Salmo salar LOC106587952 (Proteasome subunit beta)

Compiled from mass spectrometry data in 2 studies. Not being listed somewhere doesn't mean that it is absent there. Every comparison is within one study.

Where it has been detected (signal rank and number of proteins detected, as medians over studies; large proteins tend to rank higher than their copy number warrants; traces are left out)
• foodcrust  no. 84 of 190 (1 study)
• pituitary gland  no. 2700 of 9400 (1 study)
• telencephalon  no. 5200 of 9700 (1 study)
• medulla oblongata  no. 5200 of 9100 (1 study)
• cerebellum  no. 5900 of 9300 (1 study)
• optic tectum  no. 6000 of 9400 (1 study)